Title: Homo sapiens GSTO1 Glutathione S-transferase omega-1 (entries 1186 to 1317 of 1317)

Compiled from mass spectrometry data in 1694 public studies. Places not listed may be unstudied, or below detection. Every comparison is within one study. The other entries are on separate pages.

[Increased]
* PMA-differentiated M0 macrophages vs undifferentiated THP-1 monocytes, in PMA-differentiated human THP-1 macrophages vs human THP-1 cells: 3.5-fold (n=3)
* temozolomide for 6 days vs untreated, in human U251 glioblastoma cells under continuous temozolomide treatment: 1.5-fold (n=5)
* TBXT-inhibiting DARPin D4 vs control DARPin E3_5, both with non-targeting sgRNA, in human UM-Chor1 chordoma cells expressing Cas9: 1.5-fold (n=3)
* TBXT-inhibiting DARPin D4 vs control DARPin E3_5, both with IGFBP3 knockout, in human UM-Chor1 chordoma cells expressing Cas9: 1.6-fold (n=3)
* reconditioning with whole blood vs decellularized, in tissue-engineered human veins: 5.4-fold (n=15)

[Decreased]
* 22Rv1 prostate cancer cells vs benign RWPE-1 cells, both in MEM, in human 22Rv1 prostate cancer cells vs human RWPE-1 benign prostate epithelial cells: 3.6-fold (n=3)
* dBET6-resistant vs parental, in human A1847 ovarian cancer cells: 1.6-fold (n=4)
* thalidomide-degrader-resistant vs parental, in human A1847 ovarian cancer cells: 2.4-fold (n=4)
* 3D culture vs 2D adherent culture, control shGFP cells, in human A673 Ewing sarcoma cells: 1.4-fold (n=3)
* term vs second trimester gestation, in extracellular vesicles isolated from human amniotic fluid: 3.5-fold (n=6)
* EBV infection (2 days) vs uninfected, in primary B cells isolated from human peripheral blood and cultured: 1.4-fold (n=3)
* bone marrow (immature) reticulocytes vs circulating reticulocytes, in human bone marrow reticulocytes vs human circulating reticulocytes isolated from peripheral blood: 2.2-fold (n=4)
* 48 h after BCR stimulation vs before stimulation, in primary chronic lymphocytic leukemia B cells from peripheral blood of patients, cultured ex vivo: 1.6-fold (n=6)
* 96 h after BCR stimulation vs before stimulation, in primary chronic lymphocytic leukemia B cells from peripheral blood of patients, cultured ex vivo: 2-fold (n=6)
* STM METTL3 inhibitor vs DMSO, in cultured human cells: 1.4-fold (n=4)
* 14 days of differentiation (PBS) vs undifferentiated, in human neural stem cells differentiated in culture for 14 days vs human neural stem cells in culture: 2.2-fold (n=3)
* 30 days of differentiation vs undifferentiated stem cells, in human neocortex-derived neuroepithelial stem cell cultures: 2.2-fold (n=3)
* 60 days of differentiation vs undifferentiated stem cells, in human neocortex-derived neuroepithelial stem cell cultures: 2-fold (n=3)
* 90 days of differentiation vs undifferentiated stem cells, in human neocortex-derived neuroepithelial stem cell cultures: 1.6-fold (n=3)
* rosiglitazone vs solvent control, in adipocytes differentiated in culture from stromal vascular fraction cells of human subcutaneous adipose tissue: 1.6-fold (n=7)
* cPDS vs untreated, in human HEK293T cells: 1.7-fold (n=5)
* high-dose deoxynivalenol vs DMSO vehicle, in differentiated human HepaRG hepatocyte-like cells: 1.5-fold (n=4)
* MG132 (from 2 h after infection) vs no MG132, in vaccinia virus infection at 12 h, in human HFFF-TERT fibroblasts: 1.4-fold (n=3)
* MERS-CoV infection (24 h) vs mock, in human Huh7 hepatoma cells: 1.4-fold (n=3)
* day 15 vs day 9 of differentiation, in human iPSC-derived NGN2-induced glial-free excitatory neurons (igNeurons) differentiated from iPSCs: 2-fold (n=3)
* iPSC 201B7 vs parental dermal fibroblasts, in human induced pluripotent stem cells 201B7 vs human dermal fibroblasts HDF1388 in culture: 4.9-fold (n=3)
* day 5 vs day 3 of doxycycline-induced NGN3 differentiation, in human NGN3-inducible iPSC-derived neurons (NGN3m line) differentiated in culture: 2.4-fold (n=3)
* chronic BRAF-inhibitor resistant vs parental, both DMSO-treated, in human K029A melanoma cells: 4.2-fold (n=3)
* diabetic kidney disease vs non-diseased kidney, in formalin-fixed paraffin-embedded kidney explant tissue from humans: 1.6-fold (n=5)
* differentiation day 3 (72 h) vs proliferating myoblasts (day -1), in immortalized human KM155C25 skeletal muscle satellite cells: 1.4-fold (n=3)
* differentiation day 4 (96 h) vs proliferating myoblasts (day -1), in immortalized human KM155C25 skeletal muscle satellite cells: 1.6-fold (n=3)
* hepatocellular carcinoma tumor vs adjacent non-tumor tissue, in liver tissue from patients with hepatocellular carcinoma: 1.9-fold (n=124)
* lymphocyte-rich hepatocellular carcinoma vs adjacent normal tissue, in formalin-fixed paraffin-embedded liver tissue from patients with hepatocellular carcinoma: 1.6-fold (n=13)
* hepatocellular carcinoma tumor vs adjacent non-tumorous liver, in immune cell-depleted cell pellets (tumor, hepatocyte and stromal cells) from liver tissue of patients with hepatocellular carcinoma: 2.3-fold (n=29)
* severe alcohol-related hepatitis vs healthy liver, in RIPA-soluble protein fraction of human liver tissue: 1.7-fold (n=11)
* LNCaP prostate cancer cells vs benign RWPE-1 cells, both in MEM, in human LNCaP prostate cancer cells vs human RWPE-1 benign prostate epithelial cells: 2.2-fold (n=3)
* co-culture with neural progenitor cells vs spheroids alone, in human MCF-7 breast cancer cells FACS-sorted from 3D spheroids: 1.3-fold (n=4)
* long-term estrogen-deprived (LTED) cells in their own estrogen-free medium vs parental cells in normal medium, in human MCF7 breast cancer cells: 1.6-fold (n=3)
* formalin-fixed paraffin-embedded vs fresh frozen preservation, in WHO grade I meningioma tumour tissue from patients: 2-fold (n=8)
* LPS (100 ng/ml, 4 h) vs unstimulated, in CD14+ monocytes purified from human peripheral blood and cultured 4 h in RPMI with 5% FCS: 3-fold (n=5)
* 500 nM brequinar (7 days) vs DMSO, in human PaTu-8902 pancreatic cancer cells: 1.3-fold (n=3)
* PC3 prostate cancer cells vs benign RWPE-1 cells, both in MEM, in human PC3 prostate cancer cells vs human RWPE-1 benign prostate epithelial cells: 2.8-fold (n=3)
* day 8 vs day 0 of neuronal induction, 3D culture, in human ReNcell neural stem cells differentiated into neurons: 1.6-fold (n=2)
* day 18 vs day 0 of neuronal induction, 3D culture, in human ReNcell neural stem cells differentiated into neurons: 1.8-fold (n=2)
* retinoic acid (7 days) vs vehicle, in human SH-SY5Y neuroblastoma cells: 1.8-fold (n=3)
* leiomyosarcoma vs undifferentiated pleomorphic sarcoma, in formalin-fixed paraffin-embedded soft tissue sarcoma tumours from patients: 1.7-fold (n=10)
* synovial sarcoma vs undifferentiated pleomorphic sarcoma, in formalin-fixed paraffin-embedded soft tissue sarcoma tumours from patients: 2-fold (n=8)
* MVA infection (12 h) vs mock-infected (12 h), in PMA-differentiated human THP-1 macrophages: 1.3-fold (n=2)
* type B3 thymoma vs type A thymoma, in human thymus tissue: 2.8-fold (n=5)
* U266 EVs vs MM.1s EVs, in extracellular vesicles from human U266 multiple myeloma cells vs extracellular vesicles from human MM.1s multiple myeloma cells: quantified only in MM.1s EVs (n=3)
* olaparib vs DMSO, both ARH3 knockout with 90 min H2O2, in chromatin fraction of human U2OS ARH3 knockout cells: 2.5-fold (n=4)
* H2O2 (20 min) vs untreated, in chromatin fraction of human U2OS cells: 1.6-fold (n=4)
* H2O2 (60 min) vs untreated, in chromatin fraction of human U2OS cells: 1.5-fold (n=4)
* TNF plus Smac mimetic plus IDN-6556 (3 h) vs untreated, in culture supernatant of human U937 cells: 1.5-fold (n=4)

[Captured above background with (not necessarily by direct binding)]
* alk-IAA vs DMSO vehicle, in neutravidin pull-downs of clicked probe-labeled proteins from human epithelial cancer cells: 2.7-fold (n=4)
* RBM42-APEX2 pull-down vs parental control without APEX2, untreated, in streptavidin pull-downs of biotinylated nuclear proteins from human HCT116 cells: quantified only in RBM42-APEX2 untreated (n=3)
* RBM42-APEX2 pull-down vs parental control without APEX2, both etoposide-treated, in streptavidin pull-downs of biotinylated nuclear proteins from human HCT116 cells: quantified only in RBM42-APEX2 etoposide (n=3)
* PP1alpha pull-down vs GFP alone, in Strep-Tactin pull-downs from human HEK293 Flp-In T-REx cells stably expressing Strep-HA tagged bait proteins: 3.2-fold (n=3)
* ATP5MG-tFT pull-down vs pull-down from cells without fusion protein, in GFP-Trap pull-downs from human HEK293 Flp-In T-REx cells: 2.5-fold (n=4)
* RAB5C-SAMM50 split-TurboID vs SAMM50 C-terminal half alone, both with Twinkle K319E expression, in streptavidin pull-downs of biotinylated proteins from human HEK293 cells expressing split-TurboID constructs: quantified only in RAB5C-SAMM50 split (n=4)
* HA-CCDC127 pull-down vs mock, both in FAM136A knockout cells, in anti-HA immunoprecipitates from human HEK293 Flp-In T-REx FAM136A knockout cells grown on glucose: 2.3-fold (n=4)
* Ap3A photoaffinity probe with UV vs beads only, in streptavidin pull-downs from human HEK293T cell lysate: quantified only in Ap3A probe (n=3)
* Ap3A photoaffinity probe vs control compound con-1, in streptavidin pull-downs from human HEK293T cell lysate: quantified only in Ap3A probe (n=3)
* alk-16 labelling vs DMSO, both hydroxylamine eluted, in click chemistry streptavidin pull-downs (hydroxylamine eluted) from human HEK293T cells: 11-fold (n=3)
* BirA-TRIM2 wild type vs BirA alone, no proteasome inhibitor, in streptavidin pull-downs of biotinylated AviTag-ubiquitin from human HEK293T cells co-expressing HA-BirA fusions: 2.3-fold (n=2)
* AIFM1-HA pull-down vs mock, in anti-HA pull-downs from human HEK293T AIFM1 knockout cells: quantified only in AIFM1-HA (n=4)
* N3pSof probe (100 µM) vs DMSO, in probe-labelled protein enrichments from human HEK293T cells: 2.2-fold (n=4)
* N3pSof probe (200 µM) vs DMSO, in probe-labelled protein enrichments from human HEK293T cells: 4.5-fold (n=4)
* WEL028 (1 µM, 48 h) probe pull-down vs DMSO vehicle, FES S700C knock-in, in WEL028 probe streptavidin pull-downs from human HL-60 cells differentiated towards macrophages with PMA (16 nM, 48 h): quantified only in S700C WEL028 (n=3)
* endocytosed biotinylated capture vs control capture, hypoxia, in streptavidin pull-downs from patient-derived glioblastoma culture U3017MG: 6-fold (n=3)
* probe 12 pull-down vs DMSO, in streptavidin pull-downs from human RAMOS cells labelled in cells with an alkyne probe: 45-fold (n=3)
* YFP-PML pull-down vs wild-type control pull-down, both untreated, in anti-GFP nanobody pull-downs from nuclear extracts of human U2OS cells: quantified only in YFP-PML untreated (n=4)

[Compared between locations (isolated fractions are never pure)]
* embryonal carcinoma cells vs foreskin fibroblasts, in Homo sapiens: 2.2-fold lower (n=3)
* late vs early endosomes, infected without amphotericin B, in Homo sapiens A549 cells: 1.5-fold higher (n=3)
* primary adipocytes vs stromal vascular fraction, in Homo sapiens: 2.4-fold lower (n=7)
* density fraction 4 (endo-lysosomal-enriched EVs) vs fraction 1 (plasma membrane-enriched EVs), in extracellular vesicles isolated by density gradient from postmortem brain tissue of individuals with Alzheimer's disease: 1.9-fold lower (n=8)
* density fraction 7 (mitochondria-enriched EVs) vs fraction 4 (endo-lysosomal-enriched EVs), in extracellular vesicles isolated by density gradient from postmortem brain tissue of individuals with Alzheimer's disease: 1.9-fold lower (n=8)
* density fraction 8 vs fraction 1, in extracellular vesicles isolated by density gradient from postmortem brain tissue of individuals with Alzheimer's disease: 2.5-fold lower (n=5)
* immune-enriched vs tumor-enriched cellular neighborhood, in archival FFPE triple-negative breast cancer tissue, laser-microdissected cellular neighborhoods: 2.9-fold higher (n=4)
* nucleus vs cytosol, resting cells, in Homo sapiens CD4+ T cells: 4.5-fold lower (n=3)
* membrane/organelle fraction vs cytosol, resting cells, in Homo sapiens CD4+ T cells: 3.3-fold lower (n=3)
* artery vs adjacent parenchyma, non-demented control, in Homo sapiens: 1.6-fold higher (n=4)
* isolated cerebral vessels vs bulk cortical tissue, in cortical brain tissue of healthy adult humans: 3.7-fold lower (n=4)
* cortical plate vs ventricular zone, in microdissected layers of human developing neocortex: 2.3-fold lower (n=4, technical repeats)
* nucleus vs cytoplasm in mock-infected cells, in Homo sapiens cultured cells: 6.7-fold lower (n=4)
* cultured fibroblasts vs cultured keratinocytes, in Homo sapiens: 1.9-fold higher (n=5)
* supermeres vs extracellular vesicle pellet, 2D culture, in conditioned medium of human DiFi colorectal cancer cells: 3.7-fold higher (n=3)
* embryonic stem cells vs foreskin fibroblasts, in Homo sapiens: 4.4-fold lower (n=3)
* fibroblastic foci vs IPF alveoli, in laser-capture microdissected formalin-fixed lung tissue from humans: 1.5-fold higher (n=12)
* fibroblasts vs iPSCs, in Homo sapiens: 7-fold higher (n=3)
* foreskin fibroblasts vs H9 embryonic stem cells, in Homo sapiens: 4.4-fold higher (n=3)
* foreskin fibroblasts vs HS980 embryonic stem cells, in Homo sapiens: 3.8-fold higher (n=3)
* nuclear vs cytoplasmic fraction, mock-infected, in Homo sapiens foreskin fibroblasts: 43-fold lower (n=3)
* HBMEC/ciB vs hCMEC/D3 plasma membrane, in Homo sapiens plasma membrane: 2.2-fold higher (n=3)
* nuclear fraction vs cytoplasmic fraction, in Homo sapiens HEK293F cells: 12-fold lower (n=4)
* microsomes vs cell lysate, in human HEK293T cells expressing cleavable epitope-tagged SEC61b: 1.5-fold lower (n=3)
* hepatic stellate cells vs hepatocytes, in Homo sapiens: 4.6-fold lower (n=3)
* HepG2 cells vs PH5CH hepatocytes, in Homo sapiens: 1.9-fold higher (n=3)
* HLE cells vs PH5CH hepatocytes, in Homo sapiens: 1.9-fold higher (n=3)
* HT-29 cells vs iPSCs, in Homo sapiens: 2.4-fold higher (n=3)
* Huh-7 Lunet hepatoma cells vs HEK293 cells, in Homo sapiens: 3.3-fold higher (n=4)
* HUVECs vs iPSCs, in Homo sapiens: 18-fold higher (n=3)
* hiPS cells vs HEK293 cells, both carrying inducible KRAB-dCas9, in Homo sapiens: 1.8-fold lower (n=3)
* KURAMOCHI vs OVSAHO cells, in Homo sapiens: 5.6-fold lower (n=6)
* KURAMOCHI vs NIHOVCAR3 cells, in Homo sapiens: 1.9-fold lower (n=6)
* KURAMOCHI vs CAOV3 cells, in Homo sapiens: 3.9-fold lower (n=6)
* liver sinusoidal endothelial cells vs hepatocytes, in Homo sapiens: 2.8-fold lower (n=3)
* MCF-7 vs HEK293 cells, in Homo sapiens: 2.5-fold lower (n=3)
* MoVes vs small EVs, in extracellular vesicles from human MDA-MB-231 breast cancer cells: 1.8-fold higher (n=3)
* monocytes vs CD8+ T cells, in Homo sapiens: 1.7-fold higher (n=4)
* extracellular vesicle fraction vs soluble factor fraction, in serum-free conditioned medium of human MRC5 lung fibroblasts: 7.5-fold lower (n=5)
* nucleus vs whole cell input, in human neural stem cells: 3.9-fold lower (n=4)
* nucleus vs cytosol, in human neural stem cells: 4.9-fold lower (n=4)
* hSYN1::dTomato+ neurons vs SOX2::EGFP+ progenitors at day 40, in Homo sapiens: 1.7-fold lower (n=3)
* hSYN1::dTomato+ neurons vs SOX2::EGFP+ progenitors at day 60, in Homo sapiens: 1.4-fold lower (n=3)
* hSYN1::dTomato+ neurons vs SOX2::EGFP+ progenitors at day 90, in Homo sapiens: 1.4-fold lower (n=3)
* stroma vs tumor epithelium, in Homo sapiens: 1.8-fold higher (n=15)
* large EVs vs small EVs, both from non-demented controls, in Homo sapiens prefrontal cortex: 2.2-fold higher (n=3, technical repeats)
* red blood cells vs dermal interstitial fluid, in Homo sapiens: 6.5-fold higher (n=5)
* RKO cells vs iPSCs, in Homo sapiens: 4.2-fold higher (n=3)
* SCC-25 cells vs HSC-6 cells, in Homo sapiens: 2.5-fold higher (n=3)
* small extracellular vesicles vs cell lysate, in human SW480 colorectal cancer cells: 1.6-fold higher (n=3)
* large extracellular vesicles vs cell lysate, in human SW480 colorectal cancer cells: 1.6-fold higher (n=3)
* large extracellular vesicles vs cell lysate, in human SW620 colorectal cancer cells: 1.9-fold higher (n=3)
* extruded nanovesicles vs whole cell lysate, in Homo sapiens trophectoderm stem cells: 29-fold lower (n=5)
* white matter vs cortex in control brain, in laser-microdissected formalin-fixed post-mortem human brain tissue: 2-fold higher (n=3)

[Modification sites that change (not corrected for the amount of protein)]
* K110 acetylation (P78417): HDAC3 knockout with catalytically inactive HDAC3 vs wild type, in human HAP1 cells: 1.7-fold lower (n=3)
* K143 acetylation (P78417): HDAC3 knockout with catalytically inactive HDAC3 vs wild type, in human HAP1 cells: 1.4-fold lower (n=3)
* K160 acetylation (P78417): KANSL2 knockout vs wild type, in human JJN3 multiple myeloma cells: 1.8-fold lower (n=4)
* K188 acetylation (P78417): HDAC3 knockout with catalytically inactive HDAC3 vs wild type, in human HAP1 cells: 1.5-fold lower (n=3)
* K198 acetylation (P78417): HDAC3 knockout with catalytically inactive HDAC3 vs wild type, in human HAP1 cells: 1.5-fold lower (n=3)
* K65 acetylation (P78417): HDAC3 knockout with catalytically inactive HDAC3 vs wild type, in human HAP1 cells: 1.7-fold lower (n=3)